Arhgef1 (Rho guanine nucleotide exchange factor 1), Mus musculus (entries 1 to 173 of 347)

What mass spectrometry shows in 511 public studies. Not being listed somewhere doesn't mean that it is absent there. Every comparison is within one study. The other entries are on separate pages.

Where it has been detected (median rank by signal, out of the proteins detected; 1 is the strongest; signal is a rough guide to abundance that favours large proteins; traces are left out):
• naive CD4+ T cells	rank 33 of 3500 (4 studies, 30 to 120)
• activated CD4+ T cells	rank 78 of 4600 (2 studies, 67 to 88)
• induced regulatory T cells	rank 120 of 3800 (1 study)
• splenic CD4+ T cells	rank 120 of 1700 (1 study)
• T cells	rank 220 of 5100 (4 studies, 71 to 440)
• CD4+ T cells	rank 240 of 6100 (9 studies, middle half 210 to 530)
• naive CD8+ T cells	rank 240 of 4700 (2 studies, 200 to 280)
• spleen B cells	rank 280 of 5900 (2 studies, 260 to 290)
• Th2 cells	rank 310 of 7200 (2 studies, 180 to 430)
• blood basophils	rank 240 of 3700 (1 study)
• spleen T cells	rank 240 of 3300 (1 study)
• bone marrow neutrophils	rank 250 of 3700 (4 studies, 220 to 430)
• T-cell blasts	rank 280 of 4100 (1 study)
• cytotoxic T cells	rank 370 of 6600 (5 studies, 240 to 430)
• B cells	rank 380 of 6000 (3 studies, 200 to 440)
• activated splenocytes	rank 350 of 5000 (1 study)
• activated B cells	rank 440 of 7800 (2 studies, 260 to 620)
• blood myeloid cells	rank 410 of 6000 (1 study)
• thymus	rank 470 of 7800 (3 studies, 220 to 850)
• lung neutrophils	rank 340 of 4000 (2 studies, 220 to 470)
• lymph node T cells	rank 450 of 7000 (1 study)
• hepatocellular carcinoma tumor	rank 200 of 1100 (1 study)
• peritoneal exudate cells	rank 410 of 4700 (1 study)
• bone marrow inflammatory monocytes	rank 490 of 6700 (1 study)
• liver endothelial cells	rank 390 of 4100 (1 study)
• bone marrow monocytes	rank 400 of 4100 (1 study)
• CD8+ T cells	rank 510 of 6500 (15 studies, middle half 350 to 590)
• natural killer cells	rank 440 of 4600 (2 studies, 380 to 500)
• liver sinusoidal endothelial cells	rank 550 of 6500 (1 study)
• peritoneal mast cells	rank 470 of 4700 (1 study)
• γδT17 cells	rank 570 of 6100 (1 study)
• dendritic cells	rank 170 of 560 (1 study)
• AML cells	rank 560 of 5600 (1 study)
• spleen	rank 600 of 6100 (13 studies, middle half 410 to 900)
• lineage-negative bone marrow cells	rank 490 of 4000 (1 study)
• bone marrow pro/pre-B cells	rank 510 of 4200 (1 study)
• blood progenitor cells	rank 740 of 8300 (1 study)
• E0771 cells	rank 690 of 6000 (1 study)
• marginal zone B cells	rank 630 of 4900 (1 study)
• splenic marginal zone B cells	rank 630 of 4900 (1 study)
• mast cells	rank 740 of 6600 (1 study)
• B16-F10 cells	rank 790 of 7400 (1 study)
• glomeruli	rank 920 of 9700 (1 study)
• Th17 cells	rank 640 of 4600 (2 studies, 520 to 770)
• spinal cord macrophages	rank 910 of 8400 (1 study)
• peritoneal macrophages	rank 840 of 6800 (1 study)
• forearm bone	rank 860 of 6400 (1 study)
• preosteoclasts	rank 820 of 5600 (1 study)
• lung fibroblasts	rank 970 of 7100 (1 study)
• RAW264.7 cells	rank 820 of 4900 (5 studies, 690 to 1600)
• pelvis	rank 920 of 6100 (1 study)
• dorsal root ganglion macrophages	rank 510 of 1900 (1 study)
• synovial fluid	rank 520 of 2000 (1 study)
• B16 cells	rank 890 of 5600 (1 study)
• femur	rank 950 of 6200 (1 study)
• BMA3.1A7 cells	rank 900 of 5500 (1 study)
• activated T cells	rank 590 of 2300 (1 study)
• Ba/F3 cells	rank 910 of 4900 (3 studies, 650 to 950)
• MutuDC cells	rank 1100 of 6400 (1 study)
• pericytes	rank 970 of 5000 (1 study)
• J774A.1 cells	rank 1100 of 5900 (1 study)
• RAW264.7 cells (Mus musculus with Streptococcus suis)	rank 740 of 2800 (1 study)
• CT26 cells	rank 650 of 2100 (1 study)
• bone marrow-derived macrophages	rank 840 of 3600 (13 studies, middle half 730 to 1100)
• bone marrow	rank 940 of 4400 (4 studies, 490 to 1300)
• macrophages	rank 1100 of 5500 (2 studies, 770 to 1300)
• Hoxb8-derived neutrophils	rank 900 of 3900 (1 study)
• hematopoietic stem cells	rank 1000 of 5100 (2 studies, 940 to 1100)
• pre-B cells	rank 820 of 3000 (2 studies, 540 to 1100)
• Hepa 1-6 cells	rank 1200 of 6100 (2 studies, 640 to 1700)
• bEnd.3 cells	rank 1100 of 5300 (2 studies, 1000 to 1200)
• lung	rank 1100 of 5400 (20 studies, middle half 930 to 1700)
• LLC cells	rank 1100 of 5500 (1 study)
• calvaria	rank 1000 of 4600 (1 study)
• lung tumor	rank 1100 of 5000 (2 studies, 990 to 1300)
• cancer-associated fibroblasts	rank 1200 of 5500 (1 study)
• osteoclasts	rank 980 of 3400 (1 study)
• Hoxb8-derived macrophages	rank 1200 of 5100 (2 studies, 920 to 1500)
• mammary tumor cells	rank 890 of 2700 (1 study)
• pancreatic cancer cells	rank 1500 of 7100 (1 study)
• CGR8 cells	rank 1300 of 6000 (1 study)
• embryo head	rank 1500 of 7400 (1 study)
• kidney glomerulus	rank 1700 of 8800 (1 study)
• leukemia stem cells	rank 1400 of 6100 (2 studies)
• hematopoietic progenitor cells	rank 1500 of 6600 (1 study)
• lung adenocarcinoma cells	rank 1300 of 5500 (1 study)
• glomerular endothelial cells	rank 1200 of 4000 (1 study)
• immortalized bone marrow-derived macrophages	rank 1200 of 4400 (5 studies, 740 to 1300)
• immortalized macrophages	rank 1100 of 3400 (2 studies, 1000 to 1200)
• reticulocytes	rank 840 of 2000 (1 study)
• nucleus pulposus	rank 1200 of 4300 (1 study)
• calvarial osteoblasts	rank 1300 of 4800 (1 study)
• bone marrow-derived dendritic cells (Mus musculus with Murine coronavirus)	rank 970 of 2600 (1 study)
• kidney abscess (Mus musculus with Staphylococcus aureus)	rank 890 of 2100 (1 study)
• intestinal epithelial cells	rank 1700 of 7300 (1 study)
• bone marrow-derived dendritic cells	rank 1100 of 2900 (2 studies, 1000 to 1100)
• iKras PDAC cells	rank 1400 of 5100 (1 study)
• preMegE bone marrow progenitors	rank 1300 of 4200 (1 study)
• podocytes	rank 1500 of 5500 (2 studies, 1400 to 1600)
• gonadal white adipocytes	rank 1800 of 7600 (1 study)
• IMG microglial cells	rank 1800 of 7700 (2 studies, 1700 to 2000)
• tenocytes	rank 1700 of 6200 (1 study)
• glomerulus	rank 1600 of 6100 (3 studies, 1500 to 1900)
• muscle	rank 1200 of 3500 (1 study)
• NIH-3T3 cells	rank 1500 of 4900 (7 studies, 450 to 1900)
• microglia	rank 1700 of 6000 (9 studies, middle half 1400 to 2900)
• AML12 cells	rank 1400 of 4100 (3 studies, 1300 to 2300)
• C2C12 cells	rank 1700 of 6100 (2 studies, 1400 to 2000)
• small intestine	rank 1700 of 6000 (2 studies, 1500 to 1800)
• preCFU-E bone marrow progenitors	rank 1500 of 4400 (1 study)
• skin	rank 1600 of 5500 (2 studies, 1200 to 2100)
• MH22a cells	rank 1700 of 6300 (1 study)
• N9 microglia	rank 1800 of 6300 (1 study)
• small cell lung cancer cells	rank 1700 of 5700 (1 study)
• intestinal crypts	rank 1400 of 3800 (2 studies, 1100 to 1700)
• hepatoma cells	rank 2100 of 8600 (1 study)
• spermatogonia	rank 1700 of 5900 (2 studies, 1000 to 2500)
• fibroblasts	rank 1800 of 6400 (2 studies, 930 to 2700)
• aorta	rank 1500 of 4400 (3 studies, 1300 to 2100)
• embryonic fibroblasts	rank 1800 of 5900 (22 studies, middle half 1100 to 2200)
• muscle stem cells	rank 1900 of 6900 (1 study)
• skin fibroblasts	rank 1700 of 5400 (1 study)
• abscess interface (Mus musculus with Staphylococcus aureus)	rank 1100 of 2200 (1 study)
• Hoxb8-FL cells	rank 1200 of 2600 (1 study)
• mesangial cells	rank 1400 of 3500 (1 study)
• sciatic nerve	rank 1900 of 6700 (4 studies, 570 to 2100)
• cultured microglia	rank 1900 of 7000 (1 study)
• anterior presomitic mesoderm	rank 2000 of 7500 (1 study)
• somites	rank 2000 of 7500 (1 study)
• cardiac endothelial cells	rank 1100 of 2100 (1 study)
• TtT/GF cells	rank 1100 of 2000 (1 study)
• ML-1 cells	rank 2000 of 7000 (1 study)
• LM3 cells	rank 1800 of 5800 (1 study)
• diaphragm	rank 1900 of 6100 (1 study)
• large intestine	rank 2100 of 7300 (1 study)
• spinal cord neural stem cells	rank 1800 of 5400 (1 study)
• thoracic aorta	rank 2200 of 7900 (1 study)
• monocytic MDSCs	rank 1100 of 1900 (1 study)
• gonadal adipose tissue	rank 2000 of 6400 (1 study)
• paw skin	rank 2100 of 6900 (2 studies, 2000 to 2200)
• kidney medullary cells	rank 1600 of 4200 (1 study)
• cortical astrocytes	rank 2000 of 6500 (1 study)
• intestine	rank 2200 of 7600 (3 studies, 2200 to 3100)
• ovary	rank 2100 of 6900 (2 studies, 2100 to 2200)
• splenic red pulp macrophages	rank 2100 of 6400 (1 study)
• ileum	rank 2000 of 6100 (1 study)
• posterior presomitic mesoderm	rank 2200 of 7400 (1 study)
• colon (Mus musculus with Citrobacter rodentium)	rank 1800 of 4700 (1 study)
• small intestine epithelium	rank 1700 of 4200 (2 studies, 1200 to 2200)
• BV-2 cells	rank 2100 of 6100 (4 studies, 1100 to 2900)
• jejunum	rank 2200 of 6700 (2 studies, 2000 to 2400)
• epididymal white adipose tissue	rank 2000 of 5500 (4 studies, 1500 to 3200)
• brain endothelial cells	rank 1900 of 4900 (4 studies, 1300 to 2400)
• embryonic stem cells	rank 1900 of 5000 (24 studies, middle half 1400 to 2500)
• subcutaneous adipose tissue	rank 2200 of 6200 (2 studies, 2100 to 2200)
• dorsal root ganglion	rank 2500 of 7900 (3 studies, 2200 to 2500)
• neural stem cells	rank 2300 of 6500 (2 studies, 1800 to 2700)
• embryo	rank 2100 of 5700 (1 study)
• Hoxb8 progenitor cells	rank 1900 of 4800 (1 study)
• Neuro-2a cells	rank 2400 of 6900 (3 studies, 2200 to 3700)
• cortical thymic epithelial cells	rank 1600 of 2900 (1 study)
• spermatocytes	rank 2400 of 7000 (1 study)
• saliva	rank 1500 of 2700 (1 study)
• lung tumor-derived cells	rank 1300 of 2000 (1 study)
• gastruloids	rank 2100 of 5000 (1 study)
• pancreatic islets	rank 2500 of 7200 (4 studies, 2300 to 3200)
• heart left ventricle	rank 2000 of 4700 (2 studies, 1800 to 2200)
• subcutaneous white adipose tissue	rank 2300 of 6100 (3 studies, 1900 to 2400)
• visceral adipose tissue	rank 2300 of 6300 (2 studies, 2200 to 2500)
• forepaw	rank 1700 of 3500 (1 study)
• granulosa cells	rank 1700 of 3200 (1 study)
• neocortex	rank 2100 of 5100 (1 study)
• bone marrow-derived macrophages (Mus musculus with Mycobacterium avium)	rank 1400 of 2100 (1 study)